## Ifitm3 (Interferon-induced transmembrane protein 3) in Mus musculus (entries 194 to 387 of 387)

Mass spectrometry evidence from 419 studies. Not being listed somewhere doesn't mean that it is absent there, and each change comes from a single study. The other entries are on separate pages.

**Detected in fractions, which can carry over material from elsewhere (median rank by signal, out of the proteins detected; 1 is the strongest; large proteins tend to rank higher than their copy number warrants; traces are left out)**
• GT1-7 cells, light organelle pellet: rank 170 of 3500 (1 study)
• B16-F10 cells, extracellular vesicles: rank 120 of 1400 (2 studies, 88 to 150)
• GT1-7 cells, mitochondria: rank 190 of 3400 (1 study)
• brain microvessels, microvascular fragments: rank 320 of 9100 (1 study)
• C2C12 cells, extracellular vesicles: rank 92 of 540 (1 study)
• bone marrow, membranes: rank 380 of 8500 (1 study)
• RAW264.7 cells, exosomes: rank 120 of 790 (1 study)
• mesothelial cells, membranes: rank 260 of 3700 (1 study)
• MC38 cells, culture medium: rank 200 of 1800 (1 study)
• J774 macrophages, light membranes: rank 270 of 3100 (1 study)
• HCA1 hepatocellular carcinoma cells, extracellular vesicles: rank 120 of 560 (1 study)
• cultured cancer cell lines, extracellular vesicles: rank 200 of 1400 (1 study)
• T-cell blasts, T-cell immunological synaptosomes: rank 330 of 3300 (1 study)
• bone marrow-derived macrophages, phagosomes: rank 270 of 2100 (1 study)
• stem cells, chromatin: rank 390 of 4300 (1 study)
• T-cell blasts, exosomes: rank 380 of 3100 (1 study)
• splenic dendritic cells, plasma membrane: rank 250 of 1400 (1 study)
• TKE2 cells, extracellular vesicles: rank 250 of 1200 (1 study)
• liver, membranes: rank 460 of 3500 (1 study)
• dermal microvascular endothelial cells, extracellular vesicles: rank 450 of 3300 (1 study)
• brown adipocytes, mitochondria: rank 540 of 3200 (1 study)
• C2C12 cells, cytoplasm: rank 910 of 6900 (1 study)
• cytotoxic T cells, extracellular vesicles: rank 450 of 1500 (1 study)
• 9091 pancreatic cancer cells, culture medium: rank 720 of 2700 (1 study)
• lung, extracellular vesicles: rank 710 of 2600 (1 study)
• embryonic fibroblasts, membranes: rank 850 of 3700 (1 study)
• lung, nuclear extract: rank 1200 of 7400 (1 study)
• tail tendon, soluble fraction: rank 740 of 2500 (1 study)
• embryonic stem cells, nucleus: rank 1200 of 6700 (1 study)
• hepatic stellate cells, membranes: rank 980 of 3900 (1 study)
• MH-S cells, extracellular vesicles: rank 1100 of 4300 (1 study)
• C2C12 cells, nucleus: rank 1400 of 5800 (1 study)
• small intestinal epithelial cells, membranes: rank 1800 of 6400 (1 study)
• liver, cytoplasm: rank 1900 of 6600 (1 study)
• bone marrow, cytoplasm: rank 2100 of 8000 (1 study)

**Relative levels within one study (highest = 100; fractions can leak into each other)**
• left ventricle 100, right atrium 73, left atrium 50, right ventricle 44
• mesangial cells 100, glomerular endothelial cells 80, podocytes 30
• lung 100, spleen 31
• late 1-cell embryo 100, 4-cell embryo 86, late 2-cell embryo 80, MII oocytes 68, down to blastocyst 17
• cultured microglia 100, BV-2 cells 47, microglia 1
• liver 100, kidney 51, brain 29
• lung 100, spleen 59, subcutaneous white adipose tissue 40, bone marrow 30, down to brain 5
• sciatic nerve 100, paw skin 78, dorsal root ganglion 53, dorsal spinal cord 16
• fractions of 4T1 cells: small extracellular vesicles 100, motile vesicles 24, blebbisomes 20, 2800 g pellet 20, down to large extracellular vesicles 14

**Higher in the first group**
• Lactobacillus reuteri lysate vs untreated, day 2 of differentiation [3T3-L1 adipocytes differentiated in culture]: 1.6-fold (n=4)
• Lactobacillus reuteri lysate vs untreated, day 8 of differentiation [3T3-L1 adipocytes differentiated in culture]: 1.9-fold (n=4)
• angiotensin II infusion vs saline [aorta segments of adult male Ldlr-/- mice]: 1.8-fold (n=48)
• smooth muscle Srf knockout vs Cre-negative control [whole aorta of Srf-floxed mice treated with tamoxifen]: 1.6-fold (n=6)
• LPS and IL-4 (24 h) vs naive [CD19+ B cells sorted from lymph nodes of adult C57BL/6 mice]: 18-fold (n=3)
• anti-IgM + anti-CD40 + IL-4 (40 h) vs naive [B cells purified from lymph nodes of adult C57BL/6 mice]: 2.8-fold (n=3)
• anti-IgM + IL-4 (40 h) vs naive [B cells purified from lymph nodes of adult C57BL/6 mice]: 2.7-fold (n=3)
• GATA-2 -77 enhancer mutant vs wild type [FACS-sorted blood progenitor cells from mice]: 2.4-fold (n=3)
• Compound 27 Elovl1 inhibitor (5 days) vs vehicle [cytoplasmic fraction of bone marrow cells from INR leukemic mice co-cultured with bone marrow endothelial cells]: 2.9-fold (n=3)
• Compound 27 Elovl1 inhibitor (7 days) vs vehicle [membrane fraction of bone marrow cells from INR leukemic mice co-cultured with bone marrow endothelial cells]: 2.2-fold (n=3)
• LPS (24 h) vs untreated, wild type [bone marrow-derived macrophages from mice]: 2.6-fold (n=3)
• LPS (10 ng/ml, 24 h) vs untreated [bone marrow-derived macrophages differentiated in vitro with M-CSF from C57BL/6J mice]: 2.5-fold (n=4)
• CD3/CD28 activation for 24 h vs non-stimulated, empty vector [primary CD4+ T cells from mice transduced with an empty vector]: 1.6-fold (n=4)
• CD3/CD28 activation for 48 h vs non-stimulated, empty vector [primary CD4+ T cells from mice transduced with an empty vector]: 7.7-fold (n=4)
• Dot1l knockout vs wild type [mouse CD8 T cells activated and expanded in culture for 8 days]: 3.1-fold (n=4)
• SGC-0946 vs DMSO [mouse CD8 T cells activated and expanded in culture for 8 days]: 3.9-fold (n=4)
• DSS colitis vs untreated [FFPE colon tissue of mice]: 3.4-fold (n=3)
• lysolecithin lesion at 14 dpi vs no injection [corpus callosum of mice]: quantified only in 14 dpi (n=5)
• treated vs untreated [distal colon of mice]: 3.4-fold (n=8)
• CYLD-deficient vs wild-type, day 3 of reprogramming [mouse embryonic fibroblasts and early iPSC colonies during reprogramming with Yamanaka factors]: 4.8-fold (n=3)
• CYLD-deficient vs wild-type, day 4 of reprogramming [mouse embryonic fibroblasts and early iPSC colonies during reprogramming with Yamanaka factors]: 3-fold (n=3)
• Clpp knockout vs control, both with non-targeting siRNA [immortalized mouse embryonic fibroblasts]: 2.4-fold (n=3)
• Clpp knockout plus Lonp1 knockdown vs control [immortalized mouse embryonic fibroblasts]: 1.5-fold (n=3)
• 4 weeks high-fat diet then 4 weeks chow vs 8 weeks regular chow [epididymal visceral white adipose tissue of mice]: 2.7-fold (n=5)
• 50 nM rapamycin (40 h) vs DMSO in Elp3 knockout cells [mouse EPP2 pancreatic cancer cells with doxycycline-induced Cas9]: 1.7-fold (n=5)
• 48 h vs 0 h [mouse embryonic stem cell-derived gastruloids]: 2.2-fold (n=3)
• 10 µM remdesivir vs infected DMSO control [mouse H2.35 liver epithelial cells]: 2.8-fold (n=3)
• day 4 neutrophils vs day 0 progenitors, control cells [neutrophils differentiated from mouse Hoxb8 cells for 4 days vs mouse Hoxb8 cell-derived progenitors, before differentiation]: 1.9-fold (n=3)
• LPS (24 h) vs untreated, in wild type cells [immortalized adult-derived mouse microglial (IMG) cells]: 4.1-fold (n=3)
• LPS (24 h) vs untreated, in Kdm5b knockout cells [immortalized adult-derived mouse microglial (IMG) cells]: 4.9-fold (n=3)
• LPS (6 h) vs untreated [immortalised bone marrow-derived macrophages (iBMDM) from mice, control sgRNA]: 1.6-fold (n=4)
• LPS (12 h) vs untreated [immortalised bone marrow-derived macrophages (iBMDM) from mice, control sgRNA]: 2.4-fold (n=4)
• transfected Kdo2-lipid A (1 ng/mL, 24 h) vs untreated [immortalized bone-marrow-derived macrophages from mice]: 1.6-fold (n=3)
• Pam3CSK4 priming then transfected Kdo2-lipid A vs untreated [immortalized bone-marrow-derived macrophages from mice]: 1.9-fold (n=3)
• LPS (6 h) vs untreated [immortalized mouse macrophages (wild type)]: 2.5-fold (n=3)
• LPS (24 h) vs untreated [immortalized mouse macrophages (wild type)]: 3.5-fold (n=3)
• LPS (6 h) vs untreated, in MARCKS knockout cells [immortalized mouse macrophages with CRISPR MARCKS knockout]: 2.1-fold (n=3)
• LPS (24 h) vs untreated, in MARCKS knockout cells [immortalized mouse macrophages with CRISPR MARCKS knockout]: 2.8-fold (n=3)
• wild-type Citrobacter rodentium infection vs uninfected [intestinal epithelial cells isolated from the colon of mice]: 1.7-fold (n=2)
• infection with M. smegmatis grown in minimal medium (12 h) vs uninfected [J774A.1 mouse macrophage cells]: 2.1-fold (n=3)
• Coxiella burnetii infection vs uninfected [extracellular vesicles from J774 mouse macrophage cultures]: 1.5-fold
• sepsis-associated acute kidney injury vs sepsis without kidney injury, both 24 h after LPS [kidney of adult male C57BL/6 mice]: 7.6-fold (n=6)
• ischemia-reperfusion injury vs sham, both on methionine-deprived diet [kidney of male mice]: 2-fold (n=3)
• liver-specific Uox knockout vs control [kidney of mice with hepatocyte-specific Uox deletion and control mice]: 1.8-fold (n=6)
• high-fat diet, L-NAME and chronic hypoxia vs standard chow diet [left ventricle of adult mice]: 1.8-fold (n=5)
• HPRT1 DsiRNA lipid nanoparticles vs no lipid nanoparticles, LDLR knockout [liver of mice]: 3.7-fold (n=3)
• hepatocyte Tsc1 knockout with RagA GTP vs wild type [livers of adult female mice after 24 h fasting]: 1.4-fold (n=4)
• high-fat diet with ethanol in drinking water vs untreated [peptidisc membrane protein library from liver of mice]: 1.9-fold (n=3)
• C26 tumour-bearing cachexia vs PBS control, both vehicle-treated [liver of adult male CD2F1 mice]: 1.8-fold (n=4)
• LPS vs saline control [lung of adult male C57BL/6 mice]: 2.2-fold (n=3)
• LPS plus insulin vs saline control [lung of adult male C57BL/6 mice]: 2-fold (n=3)
• Neisseria OMVs (50 µg/mL, 24 h) vs PBS [mouse macrophages in culture]: 3-fold (n=3)
• LPS (100 ng/ml, 24 h) vs untrained [macrophages differentiated in culture from mouse Hoxb8 progenitors with M-CSF]: 3.8-fold (n=4)
• poly(I:C) (10 µg/ml, 24 h) vs untrained [macrophages differentiated in culture from mouse Hoxb8 progenitors with M-CSF]: 4.1-fold (n=4)
• day 21 vs day 7 of osteogenic differentiation [matrix vesicles isolated from extracellular matrix of MC3T3-E1 mouse osteoblast cultures]: 4.4-fold (n=3)
• osmotic stress (sucrose 450 mosm/L, 24 h) vs control medium, both mock transfected [mouse embryonic fibroblast (MEF) cells]: 3-fold (n=5)
• Ndufs4 knockout vs non-targeting control [allograft tumors of mouse melanoma cells grown in C57BL/6 mice]: 2-fold (n=4)
• APP NL-G-F knock-in vs wild type, 12 months old [CD11b-positive microglia isolated from cerebrum of mice]: 2-fold (n=3)
• CpG vs mock [MutuDC dendritic cell line from mouse]: 6-fold (n=3)
• bafilomycin A1 vs mock [MutuDC dendritic cell line from mouse]: 6.1-fold (n=3)
• rd10 (vehicle-treated) vs normal C57BL/6J [neural retina of mice at postnatal day 18]: quantified only in rd10 vehicle (n=4)
• Erk1 R84H vs wild-type Erk1, day 3 [NIH3T3 mouse fibroblast stable clones expressing human Erk1]: 1.8-fold (n=3)
• postnatal day 10 vs day 5 [oocytes isolated from mouse ovaries]: 3.3-fold (n=6)
• postnatal day 15 vs day 10 [oocytes isolated from mouse ovaries]: 2.3-fold (n=6)
• cerulein-induced acute pancreatitis vs sham [pancreas of mice]: 2.7-fold (n=6)
• treated vs untreated [proximal colon of mice]: 2.8-fold (n=8)
• IFN-γ and LPS (24 h) vs untreated [mouse RAW264.7 macrophage cell line]: 3.2-fold (n=3, technical repeats)
• IFN-γ activation vs resting [phagosomes isolated from RAW264.7 mouse macrophages]: 1.8-fold (n=3)
• LPS vs untreated, in ROSA control knockout cells [RAW264.7-Dox-Cas9 mouse macrophage cells with Cas9 induced by doxycycline]: 2.4-fold (n=3)
• Mycobacterium abscessus infection vs uninfected [microvesicles isolated from culture medium of mouse RAW 264.7 macrophages]: 3.2-fold (n=3)
• Pkp2 conditional knockout vs control [right ventricle of mice]: 1.9-fold (n=5)

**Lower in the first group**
• 8-cell embryo vs 4-cell embryo [mouse oocytes and preimplantation embryos]: 2.1-fold (n=3)
• trametinib plus nintedanib (3 days) vs untreated [secreted proteins in concentrated culture supernatant of mouse 9091 pancreatic cancer cells]: 2.5-fold (n=3)
• trametinib plus nintedanib (7 days) vs untreated [secreted proteins in concentrated culture supernatant of mouse 9091 pancreatic cancer cells]: 7.9-fold (n=3)
• quizartinib (24 h) vs untreated [mouse Ba/F3 cells expressing FLT3-ITD with the insertion in the juxtamembrane domain]: 1.7-fold (n=4)
• Tmed10 knockout vs non-targeting control sgRNA [anti-CD3-activated CD8 T cells from spleens of OT-I/Cas9 mice, expanded in culture]: 1.7-fold (n=6)
• CD3/CD28 stimulation for 48 h vs not stimulated, Foxk1 knockout [CD8+ T cells from wild-type mice]: quantified only in KO unstimulated (n=4)
• Beng50 vs untreated, wild-type cells [cultured mouse cells with wild-type ZNG1]: 1.9-fold (n=4)
• Usp30 knockout vs wild type, IL-2 maintained [in vitro activated cytotoxic T lymphocytes from mouse, maintained in IL-2]: 2.6-fold (n=4)
• Usp30 knockout vs wild type, both restimulated with anti-CD3 for 4.5 h plus cycloheximide [in vitro activated cytotoxic T lymphocytes from mouse, maintained in IL-2]: 2.2-fold (n=4)
• day 3 vs day 0 of reprogramming, wild-type [mouse embryonic fibroblasts and early iPSC colonies during reprogramming with Yamanaka factors]: 2-fold (n=3)
• Lonp1 siRNA knockdown vs non-targeting siRNA, both in Clpp knockout cells [immortalized mouse embryonic fibroblasts]: 1.5-fold (n=3)
• 48 h of epiblast-like cell induction vs untreated [mouse embryonic stem cells (E14TG2a) differentiated towards epiblast-like cells]: 2.3-fold (n=4)
• 72 h of epiblast-like cell induction vs untreated [mouse embryonic stem cells (E14TG2a) differentiated towards epiblast-like cells]: 2.9-fold (n=4)
• epiblast-like cells (48 h differentiation) vs naive embryonic stem cells, both wild type [epiblast-like cells differentiated for 48 h from mouse J1 embryonic stem cells vs naive mouse J1 embryonic stem cells cultured in 2i/LIF]: 1.8-fold (n=3)
• 72 h vs 0 h [mouse embryonic stem cell-derived gastruloids]: 5-fold (n=3)
• 96 h vs 0 h [mouse embryonic stem cell-derived gastruloids]: 5.1-fold (n=3)
• 120 h vs 0 h [mouse embryonic stem cell-derived gastruloids]: 4.4-fold (n=3)
• MHV-A59 infection vs uninfected, both with DMSO vehicle [mouse H2.35 liver epithelial cells]: 3.6-fold (n=3)
• Kdm5b knockout pool vs wild type [immortalized adult-derived mouse microglial (IMG) cells]: 2.1-fold (n=3)
• interleukin-4 (24 h) vs untreated, in wild type cells [immortalized adult-derived mouse microglial (IMG) cells]: 1.7-fold (n=3)
• interleukin-4 (24 h) vs untreated, in Kdm5b knockout cells [immortalized adult-derived mouse microglial (IMG) cells]: 2.1-fold (n=3)
• Kdm5b knockout pool vs wild type, both untreated [immortalized adult-derived mouse microglial (IMG) cells]: 2-fold (n=3); this study has 3 more such comparisons
• differentiated enterocyte-like state (Wnt inhibition with IWP-2) vs crypt-like state (Wnt stimulation with CHIR99021) [mini-gut organoids grown from mouse Lgr5+ intestinal stem cells in Matrigel]: 34-fold (n=3)
• differentiated (Wnt inhibition, IWP-2) vs crypt-like (Wnt stimulation, CHIR99021) [mini-gut organoids grown in Matrigel from mouse Lgr5+ intestinal stem cells]: 34-fold (n=3)
• NPLC0393 vs no NPLC0393, both with CCl4 [liver of male C57BL/6 mice]: 1.5-fold (n=3)
• Fbxw7 knockout vs wild type [mouse mIMCD3 inner medullary collecting duct cells]: 1.6-fold (n=6)
• valinomycin vs vehicle [mouse NIH-3T3 fibroblasts]: quantified only in DMSO control (n=3)
• 24 h 2D culture of primary hepatocytes vs whole liver [primary hepatocytes isolated from liver of adult male C57BL/6NTac mice and 2D-cultured vs liver of adult male C57BL/6NTac mice]: 2.3-fold (n=8)
• ERK inhibitor (24 h) vs DMSO [primary myoblasts isolated from mouse gastrocnemius muscle and expanded in culture]: 2.2-fold (n=3)
• IL-4 (48 h) vs untreated [mouse RAW264.7 macrophage cell line]: 3.1-fold (n=3, technical repeats)
• Psmb7 knockout vs ROSA control knockout, both stimulated with LPS [RAW264.7-Dox-Cas9 mouse macrophage cells with Cas9 induced by doxycycline]: 1.5-fold (n=3)
• high-fat diet vs control diet [subcutaneous white adipose tissue of adult male C57BL/6 mice]: 2.1-fold (n=6)

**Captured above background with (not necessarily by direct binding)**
• FAM134B1/FAM134B2 complex pull-down vs uninduced control [BiCAP GFP-trap pull-downs of FAM134B1-Venus fragment complexes from C2C12 myotubes]: 8.1-fold (n=4)
• C15-TurboID proximity labeling vs 802-TurboID control [streptavidin pull-downs from mouse cells expressing ectromelia virus C15 protein constructs]: quantified only in Turbo-C15 (n=5)
• HDAC1-FLAG pull-down vs control pull-down [anti-FLAG pull-downs from mouse embryonic fibroblasts]: quantified only in HDAC1-FLAG (n=4)
• with biotin-phenol vs without biotin-phenol, wild-type TBK1 [streptavidin pull-downs of protease-protected autophagosome content from APEX2-LC3B-expressing mouse embryonic fibroblasts]: 5.7-fold (n=4, technical repeats)
• TurboID pull-down vs general negative control [TurboID streptavidin pull-downs from mouse embryonic fibroblast cells]: 7.4-fold (n=5)
• BACE1-BirA (24 h biotin) vs sham-transfected control (48 h biotin) [streptavidin pull-downs from mouse HT-22 hippocampal cells]: quantified only in BACE1-BirA 24 h (n=3)
• hydroxylamine-treated vs no-hydroxylamine control, untreated cells [acyl-biotin exchange pull-downs from immortalized mouse bone marrow-derived macrophages]: quantified only in untreated HA+ (n=3)
• hydroxylamine-treated vs no-hydroxylamine control, LPS-stimulated cells [acyl-biotin exchange pull-downs from immortalized mouse bone marrow-derived macrophages]: quantified only in LPS HA+ (n=3)
• LysoTag (L+) lysosome IP vs control (L-) IP [lysosome immunoprecipitates from liver of adult mice]: 42-fold (n=3)
• TMEM192-3xHA anti-HA LysoIP vs untagged background, cells expressing human APOE4 [anti-HA lysosome immunoprecipitates from mouse Neuro-2a neuroblastoma cells]: 20-fold (n=3)
• 3XFLAG-YAP pull-down vs 3XFLAG-Ruby pull-down [anti-FLAG pull-downs from conditionally immortalized mouse podocytes (hsMPs) expressing 3XFLAG-tagged protein]: 7.8-fold (n=5)
• CHD1 antibody pull-down vs IgG control pull-down [anti-CHD1 pull-downs of crosslinked chromatin from mouse prostate adenocarcinoma epithelial cells vs anti-IgG pull-downs of crosslinked chromatin from mouse prostate adenocarcinoma epithelial cells]: quantified only in CHD1 RIME (n=2)

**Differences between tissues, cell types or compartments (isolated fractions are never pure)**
• MoVes vs small EVs [extracellular vesicles from mouse 4T1 breast cancer cells]: 3.7-fold lower (n=3)
• CD11b-high vs CD11b-low precursors, both from control mice [Mus musculus bone marrow monocytes]: 1.6-fold higher (n=4)
• isolated brain endothelial cells vs full brain tissue [Mus musculus]: quantified only in Brain endothelial cells (n=4)
• dorsal spinal cord vs dorsal root ganglia [Mus musculus]: 3-fold lower (n=6)
• BFP-positive vs reporter-negative cells [FACS-sorted cells from mouse embryonic stem cell-derived gastruloids]: quantified only in BFP-positive (n=3)
• kidney vs brain [Mus musculus]: 1.7-fold higher (n=2)
• kidney vs liver, ZT7 [Mus musculus nuclear extract]: 1.9-fold lower (n=3)
• kidney vs liver, ZT10 [Mus musculus nuclear extract]: 5.7-fold lower (n=3)
• abscess vs cortex, 4 days post infection [Mus musculus]: quantified only in Abscess 4 dpi (n=3)
• left atrium vs left ventricle [heart tissue of mice]: 1.9-fold lower (n=3)
• liver vs brain [Mus musculus]: 3.5-fold higher (n=2)
• lung vs kidney [Mus musculus]: quantified only in lung (n=3)
• lung vs liver [Mus musculus membranes]: 4.7-fold higher (n=3)
• lung vs liver, ZT7 [Mus musculus nuclear extract]: 4.8-fold higher (n=3)
• podocytes vs endothelial cells [Mus musculus]: 2.7-fold lower (n=5)
• TIS vs parental cell lysate [Mus musculus T-cell blasts]: 19-fold higher (n=3)
• exosomes vs parental cell lysate [Mus musculus T-cell blasts]: 24-fold higher (n=3)
• TIS vs parental cell lysate [Mus musculus T-cell blasts]: 32-fold higher (n=3)
• exosomes vs parental cell lysate [Mus musculus T-cell blasts]: 21-fold higher (n=3)
• thymus vs spleen [Mus musculus]: quantified only in spleen (n=3)

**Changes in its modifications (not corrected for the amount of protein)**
• K24 ubiquitylation (GlyGly on lysine) (Q9CQW9): MuRF1 overexpression vs empty vector control [tibialis anterior muscle of adult C57BL/6 mice electroporated with plasmid]: 1.8-fold higher (n=4)
• Y20 phosphorylation (Q9CQW9): chronic insulin vs untreated, both insulin-stimulated [mouse 3T3-L1 adipocytes differentiated in culture]: 1.8-fold higher (n=4)
• Y20 phosphorylation (Q9CQW9): TNF vs untreated, both insulin-stimulated [mouse 3T3-L1 adipocytes differentiated in culture]: 4.8-fold higher (n=4)
• Y20 phosphorylation (Q9CQW9): dexamethasone vs untreated, both unstimulated [mouse 3T3-L1 adipocytes differentiated in culture]: 2.6-fold lower (n=4)
• Y20 phosphorylation (Q9CQW9): TNF vs untreated, both unstimulated [mouse 3T3-L1 adipocytes differentiated in culture]: 3.9-fold higher (n=4)
• Y20 phosphorylation (Q9CQW9): quizartinib (24 h) vs untreated [mouse Ba/F3 cells expressing FLT3-ITD with the insertion in the juxtamembrane domain]: 3.1-fold lower (n=4)
• Y20 phosphorylation (Q9CQW9): HBSS starvation (1 h) vs fed DMEM, in ULK1-re-expressing cells [ULK1/ULK2 double knockout mouse embryonic fibroblasts]: 1.6-fold lower (n=5)
• Y20 phosphorylation (Q9CQW9): full-length Fgfr2 overexpression vs GFP [mouse NMuMG mammary epithelial cells stably expressing the indicated construct]: quantified only in Fgfr2-FL (n=4)
• Y20 phosphorylation (Q9CQW9): Fgfr2 lacking exon 18 overexpression vs GFP [mouse NMuMG mammary epithelial cells stably expressing the indicated construct]: quantified only in Fgfr2-dE18 (n=4)
• Y20 phosphorylation (Q9CQW9): Fgfr2 lacking exon 18 vs full-length Fgfr2 [mouse NMuMG mammary epithelial cells stably expressing the indicated construct]: 2.3-fold higher (n=4)
• Y20 phosphorylation (Q9CQW9): Fgfr2 lacking exon 18 fused to Bicc1 vs full-length Fgfr2 fused to Bicc1 [mouse NMuMG mammary epithelial cells stably expressing the indicated construct]: 2.7-fold higher (n=3)
• Y27 phosphorylation (Q9CQW9): full-length Fgfr2 overexpression vs GFP [mouse NMuMG mammary epithelial cells stably expressing the indicated construct]: 18-fold higher (n=4)
• Y27 phosphorylation (Q9CQW9): Fgfr2 lacking exon 18 overexpression vs GFP [mouse NMuMG mammary epithelial cells stably expressing the indicated construct]: 48-fold higher (n=4)
• Y27 phosphorylation (Q9CQW9): Fgfr2 lacking exon 18 vs full-length Fgfr2 [mouse NMuMG mammary epithelial cells stably expressing the indicated construct]: 2.7-fold higher (n=4)
• Y27 phosphorylation (Q9CQW9): Fgfr2 lacking exon 18 fused to Bicc1 vs full-length Fgfr2 fused to Bicc1 [mouse NMuMG mammary epithelial cells stably expressing the indicated construct]: 2.9-fold higher (n=3)